Caenorhabditis elegans Serine/threonine-protein kinase mrck-1 (mrck-1)

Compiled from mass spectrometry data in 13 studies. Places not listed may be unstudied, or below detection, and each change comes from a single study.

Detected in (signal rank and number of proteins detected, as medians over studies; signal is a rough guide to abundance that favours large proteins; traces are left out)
embryo — #1200 of 1900 (1 study)
whole animal — #2400 of 5000 (3 studies, 2300 to 2400)
young adult — #2400 of 5200 (2 studies, 1900 to 2900)
L4 larva — #2900 of 6000 (1 study)
whole body — #3000 of 5300 (2 studies, 2700 to 3400)
whole organism — #3000 of 4900 (2 studies, 2800 to 3200)

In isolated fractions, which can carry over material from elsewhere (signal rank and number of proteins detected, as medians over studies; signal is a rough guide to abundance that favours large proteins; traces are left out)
whole-animal lysate, insoluble fraction — #750 of 2700 (1 study)

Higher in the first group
day 6 vs day 0, wild type — insoluble protein aggregates from Caenorhabditis elegans — 1.5-fold (n=3)
adult day 12 vs adult day 2, both control RNAi — whole adult Caenorhabditis elegans worms fed E. coli HT115 — 1.5-fold (n=5)

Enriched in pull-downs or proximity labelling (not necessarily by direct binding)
Sip1 pull-down vs pre-immune serum control, at 37 °C — antiserum co-immunoprecipitations from lysate of mixed-stage Caenorhabditis elegans worms — 6.2-fold (n=3)
Hsp16.2 pull-down vs pre-immune serum control, at 37 °C — antiserum co-immunoprecipitations from lysate of mixed-stage Caenorhabditis elegans worms — 6.7-fold (n=3)